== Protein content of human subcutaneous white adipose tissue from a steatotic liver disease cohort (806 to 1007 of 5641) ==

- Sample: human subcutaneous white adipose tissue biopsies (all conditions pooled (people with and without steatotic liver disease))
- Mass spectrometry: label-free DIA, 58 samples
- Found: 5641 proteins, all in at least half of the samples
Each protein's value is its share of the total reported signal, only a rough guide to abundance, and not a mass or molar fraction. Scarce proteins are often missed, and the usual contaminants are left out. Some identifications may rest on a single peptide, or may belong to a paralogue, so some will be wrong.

CCT7 (T-complex protein 1 subunit eta): 96 ppm; ACP1 (Low molecular weight phosphotyrosine protein phosphatase): 95 ppm; SYPL1 (Synaptophysin-like protein 1): 95 ppm, found in 57 of 58; CRYZ (Quinone oxidoreductase): 95 ppm; RPL35A (Large ribosomal subunit protein eL33): 95 ppm; RPS3A (Small ribosomal subunit protein eS1): 95 ppm; RPL26 (Large ribosomal subunit protein uL24): 95 ppm; RPS19 (Small ribosomal subunit protein eS19): 95 ppm; HSD17B4 (Peroxisomal multifunctional enzyme type 2): 94 ppm.
AKR1B1 (Aldo-keto reductase family 1 member B1): 94 ppm; SSB (Lupus La protein): 94 ppm; PSMC4 (26S proteasome regulatory subunit 6B): 94 ppm; RABL3 (Rab-like protein 3): 94 ppm; PON1 (Serum paraoxonase/arylesterase 1): 94 ppm; ANXA7 (Annexin A7): 94 ppm; LSM3 (U6 snRNA-associated Sm-like protein LSm3): 94 ppm; USP40 (Ubiquitin carboxyl-terminal hydrolase 40): 93 ppm, found in 52 of 58; SRSF2 (Serine/arginine-rich splicing factor 2): 93 ppm.
ATIC (Bifunctional purine biosynthesis protein ATIC): 93 ppm; CD9 (CD9 antigen): 93 ppm; SFPQ (Splicing factor, proline- and glutamine-rich): 93 ppm; RPL24 (Large ribosomal subunit protein eL24): 92 ppm; HLA-A (HLA class I histocompatibility antigen, A alpha chain): 92 ppm; MARCKS (Myristoylated alanine-rich C-kinase substrate): 92 ppm; IGLV3-19 (Immunoglobulin lambda variable 3-19): 92 ppm; CFI (Complement factor I): 92 ppm; TAF15 (TATA-binding protein-associated factor 2N): 91 ppm.
PSMB7 (Proteasome subunit beta type-7): 91 ppm; PI4KA (Phosphatidylinositol 4-kinase alpha): 91 ppm; AK4 (Adenylate kinase 4, mitochondrial): 91 ppm; COX17 (Cytochrome c oxidase copper chaperone): 91 ppm, found in 57 of 58; EPB41L2 (Band 4.1-like protein 2): 91 ppm; RPL36 (Large ribosomal subunit protein eL36): 91 ppm, found in 57 of 58; GSTM1 (Glutathione S-transferase Mu 1): 91 ppm; VAPA (Vesicle-associated membrane protein-associated protein A): 91 ppm; DYNC1H1 (Cytoplasmic dynein 1 heavy chain 1): 90 ppm.
MVP (Major vault protein): 90 ppm; CNN3 (Calponin-3): 89 ppm; CCT4 (T-complex protein 1 subunit delta): 89 ppm; RPS23 (Small ribosomal subunit protein uS12): 89 ppm, found in 57 of 58; PLS3 (Plastin-3): 89 ppm; ATP5PB (ATP synthase peripheral stalk subunit b, mitochondrial): 89 ppm; SNX1 (Sorting nexin-1): 89 ppm; IGHV2-70D (Immunoglobulin heavy variable 2-70D): 89 ppm, found in 55 of 58; RALY (RNA-binding protein Raly): 88 ppm.
C1R (Complement C1r subcomponent): 88 ppm; IDH2 (Isocitrate dehydrogenase [NADP], mitochondrial): 88 ppm; GNS (N-acetylglucosamine-6-sulfatase): 88 ppm; RPS26 (Small ribosomal subunit protein eS26): 88 ppm; KPNB1 (Importin subunit beta-1): 88 ppm; CD5L (CD5 antigen-like): 88 ppm, found in 57 of 58; CBR1 (Carbonyl reductase [NADPH] 1): 88 ppm; MPST (3-mercaptopyruvate sulfurtransferase): 88 ppm; NDUFB10 (NADH dehydrogenase [ubiquinone] 1 beta subcomplex subunit 10): 87 ppm.
NDUFA4 (Cytochrome c oxidase subunit NDUFA4): 87 ppm; FSCN1 (Fascin): 87 ppm; EPB41 (Protein 4.1): 87 ppm; DNM1 (Dynamin-1): 87 ppm; GORAB (RAB6-interacting golgin): 87 ppm, found in 36 of 58; TMT1A (Thiol S-methyltransferase TMT1A): 87 ppm; RPL17 (Large ribosomal subunit protein uL22): 87 ppm; RPL34 (Large ribosomal subunit protein eL34): 87 ppm; IGHV3-49 (Immunoglobulin heavy variable 3-49): 87 ppm.
PSMC2 (26S proteasome regulatory subunit 7): 87 ppm; CCT3 (T-complex protein 1 subunit gamma): 86 ppm; CFL2 (Cofilin-2): 86 ppm; NUTF2 (Nuclear transport factor 2): 86 ppm; SERPINB6 (Serpin B6): 86 ppm; GGACT (Gamma-glutamylaminecyclotransferase): 86 ppm; PLEKHO2 (Pleckstrin homology domain-containing family O member 2): 86 ppm; SPTBN4 (Spectrin beta chain, non-erythrocytic 4): 85 ppm, found in 48 of 58; ATP5F1E/ATP5F1EP2 (ATP synthase F(1) complex subunit epsilon, mitochondrial): 85 ppm, found in 56 of 58.
PYGB (Glycogen phosphorylase, brain form): 85 ppm; PGLS (6-phosphogluconolactonase): 85 ppm; GMFG (Glia maturation factor gamma): 85 ppm; CHCHD3 (MICOS complex subunit MIC19): 85 ppm; IGLV8-61 (Immunoglobulin lambda variable 8-61): 84 ppm, found in 54 of 58; HSP90AB2P (Putative heat shock protein HSP 90-beta 2): 84 ppm; SNTB2 (Beta-2-syntrophin): 84 ppm; OLA1 (Obg-like ATPase 1): 84 ppm; ANXA3 (Annexin A3): 84 ppm.
AKR1A1 (Aldo-keto reductase family 1 member A1): 84 ppm; USP5 (Ubiquitin carboxyl-terminal hydrolase 5): 83 ppm; PTPN11 (Tyrosine-protein phosphatase non-receptor type 11): 83 ppm; LRP1 (Prolow-density lipoprotein receptor-related protein 1): 83 ppm; VPS35 (Vacuolar protein sorting-associated protein 35): 83 ppm; IDH3A (Isocitrate dehydrogenase [NAD] subunit alpha, mitochondrial): 82 ppm; IGLV3-25 (Immunoglobulin lambda variable 3-25): 82 ppm; ARF1 (ADP-ribosylation factor 1): 82 ppm; EFTUD2 (116 kDa U5 small nuclear ribonucleoprotein component): 82 ppm.
ARPC2 (Actin-related protein 2/3 complex subunit 2): 82 ppm; FUNDC2 (FUN14 domain-containing protein 2): 82 ppm; IMMT (MICOS complex subunit MIC60): 82 ppm; PSMC1 (26S proteasome regulatory subunit 4): 82 ppm; RPL10A (Large ribosomal subunit protein uL1): 81 ppm; H2AZ1/H2AZ2 (Histone H2A.Z): 81 ppm; SYNPO2 (Synaptopodin-2): 81 ppm; NDUFS1 (NADH-ubiquinone oxidoreductase 75 kDa subunit, mitochondrial): 81 ppm; EIF6 (Eukaryotic translation initiation factor 6): 81 ppm.
DBNL (Drebrin-like protein): 81 ppm; SEC22B (Vesicle-trafficking protein SEC22b): 80 ppm; CDV3 (Protein CDV3 homolog): 80 ppm; CORO1A (Coronin-1A): 80 ppm; CNRIP1 (CB1 cannabinoid receptor-interacting protein 1): 80 ppm; MGLL (Monoglyceride lipase): 80 ppm; GRHPR (Glyoxylate reductase/hydroxypyruvate reductase): 80 ppm; NDUFV2 (NADH dehydrogenase [ubiquinone] flavoprotein 2, mitochondrial): 80 ppm; FER (Tyrosine-protein kinase Fer): 80 ppm, found in 54 of 58.
GPX4 (Phospholipid hydroperoxide glutathione peroxidase GPX4): 79 ppm; SERPINA7 (Thyroxine-binding globulin): 79 ppm; HMGB2 (High mobility group protein B2): 79 ppm; RPL36AL (Ribosomal protein eL42-like): 79 ppm, found in 56 of 58; MGST2 (Microsomal glutathione S-transferase 2): 79 ppm, found in 57 of 58; DYNLL1 (Dynein light chain 1, cytoplasmic): 79 ppm; CYB5B (Cytochrome b5 type B): 79 ppm; FTH1 (Ferritin heavy chain): 79 ppm; ATP5ME (ATP synthase F(0) complex subunit e, mitochondrial): 78 ppm.
COX7A2 (Cytochrome c oxidase subunit 7A2, mitochondrial): 78 ppm; CD151 (CD151 antigen): 78 ppm; SPARC (SPARC): 78 ppm; C1QA (Complement C1q subcomponent subunit A): 78 ppm; CDC42 (Cell division control protein 42 homolog): 78 ppm; EPB41L3 (Band 4.1-like protein 3): 78 ppm; MAP1B (Microtubule-associated protein 1B): 77 ppm; PMFBP1 (Polyamine-modulated factor 1-binding protein 1): 77 ppm, found in 31 of 58; PSMC5 (26S proteasome regulatory subunit 8): 77 ppm.
DLAT (Dihydrolipoyllysine-residue acetyltransferase component of pyruvate dehydrogenase complex, mitochondrial): 77 ppm; ALDH1L2 (Mitochondrial 10-formyltetrahydrofolate dehydrogenase): 77 ppm; PPP2R1A (Serine/threonine-protein phosphatase 2A 65 kDa regulatory subunit A alpha isoform): 77 ppm; HINT2 (Adenosine 5'-monophosphoramidase HINT2): 77 ppm; DDX39B (Spliceosome RNA helicase DDX39B): 77 ppm; COPS8 (COP9 signalosome complex subunit 8): 77 ppm; PSMD7 (26S proteasome non-ATPase regulatory subunit 7): 77 ppm; PURA (Transcriptional activator protein Pur-alpha): 77 ppm; EZR (Ezrin): 76 ppm.
WARS1 (Tryptophan--tRNA ligase, cytoplasmic): 76 ppm; DYNLRB1 (Dynein light chain roadblock-type 1): 76 ppm; BOLA2 (BolA-like protein 2): 76 ppm; ACTR3 (Actin-related protein 3): 76 ppm; ARPC5L (Actin-related protein 2/3 complex subunit 5-like protein): 76 ppm; MFAP4 (Microfibril-associated glycoprotein 4): 76 ppm; IGHV5-10-1 (Immunoglobulin heavy variable 5-10-1): 76 ppm, found in 51 of 58; AIMP1 (Aminoacyl tRNA synthase complex-interacting multifunctional protein 1): 76 ppm; RBM3 (RNA-binding protein 3): 76 ppm.
MRPL12 (Large ribosomal subunit protein bL12m): 75 ppm; PFDN2 (Prefoldin subunit 2): 75 ppm; VPS4B (Vacuolar protein sorting-associated protein 4B): 75 ppm; CFHR3 (Complement factor H-related protein 3): 75 ppm; DCTN1 (Dynactin subunit 1): 75 ppm; CAP2 (Adenylyl cyclase-associated protein 2): 75 ppm; CD47 (Leukocyte surface antigen CD47): 75 ppm; PTGES3 (Prostaglandin E synthase 3): 75 ppm, found in 57 of 58; ELANE (Neutrophil elastase): 75 ppm, found in 57 of 58.
PEPD (Xaa-Pro dipeptidase): 75 ppm; CPNE8 (Copine-8): 75 ppm; GNAI3 (Guanine nucleotide-binding protein G(i) subunit alpha-3): 74 ppm; AIFM1 (Apoptosis-inducing factor 1, mitochondrial): 74 ppm; TMEM43 (Transmembrane protein 43): 74 ppm; SUCLG1 (Succinate--CoA ligase [ADP/GDP-forming] subunit alpha, mitochondrial): 74 ppm; CES2 (Cocaine esterase): 73 ppm; RPN1 (Dolichyl-diphosphooligosaccharide--protein glycosyltransferase subunit 1): 73 ppm; SAMHD1 (Deoxynucleoside triphosphate triphosphohydrolase SAMHD1): 73 ppm.
CNP (2',3'-cyclic-nucleotide 3'-phosphodiesterase): 73 ppm; CD63 (CD63 antigen): 73 ppm; LAMP2 (Lysosome-associated membrane glycoprotein 2): 73 ppm; WBP2 (WW domain-binding protein 2): 73 ppm; HLA-C (HLA class I histocompatibility antigen, C alpha chain): 73 ppm; PFN2 (Profilin-2): 73 ppm; RAP1B (Ras-related protein Rap-1b): 73 ppm; EEA1 (Early endosome antigen 1): 73 ppm; DCXR (L-xylulose reductase): 72 ppm.
PSMD4 (26S proteasome non-ATPase regulatory subunit 4): 72 ppm; SERPINA6 (Corticosteroid-binding globulin): 72 ppm; PPP2CA (Serine/threonine-protein phosphatase 2A catalytic subunit alpha isoform): 72 ppm; SAA2 (Serum amyloid A-2 protein): 72 ppm; PSMC6 (26S proteasome regulatory subunit 10B): 72 ppm; SQOR (Sulfide:quinone oxidoreductase, mitochondrial): 72 ppm; ODF2 (Outer dense fiber protein 2): 72 ppm, found in 56 of 58; UBE2I (SUMO-conjugating enzyme UBC9): 72 ppm; OGDH (2-oxoglutarate dehydrogenase complex component E1): 72 ppm.
CYBRD1 (Plasma membrane ascorbate-dependent reductase CYBRD1): 72 ppm; SYTL4 (Synaptotagmin-like protein 4): 72 ppm, found in 55 of 58; GRB2 (Growth factor receptor-bound protein 2): 72 ppm; CPM (Carboxypeptidase M): 71 ppm; RETSAT (All-trans-retinol 13,14-reductase): 71 ppm; HNRNPR (Heterogeneous nuclear ribonucleoprotein R): 71 ppm; PSMF1 (Proteasome inhibitor PI31 subunit): 71 ppm; RTCB (RNA-splicing ligase RtcB homolog): 71 ppm; DYNC1LI2 (Cytoplasmic dynein 1 light intermediate chain 2): 71 ppm.
PTPA (Serine/threonine-protein phosphatase 2A activator): 71 ppm; NACA (Nascent polypeptide-associated complex subunit alpha, muscle-specific form): 71 ppm; TMA7 (Translation machinery-associated protein 7): 71 ppm; EIF4B (Eukaryotic translation initiation factor 4B): 70 ppm; TUBB3 (Tubulin beta-3 chain): 70 ppm; SRSF7 (Serine/arginine-rich splicing factor 7): 70 ppm; RPS12 (Small ribosomal subunit protein eS12): 70 ppm; STMN2 (Stathmin-2): 70 ppm; SNRPGP15/SNRPG (Putative small nuclear ribonucleoprotein G-like protein 15): 70 ppm.
ANK2 (Ankyrin-2): 69 ppm; TXNDC17 (Thioredoxin domain-containing protein 17): 69 ppm; TMOD3 (Tropomodulin-3): 69 ppm; PSMB5 (Proteasome subunit beta type-5): 69 ppm.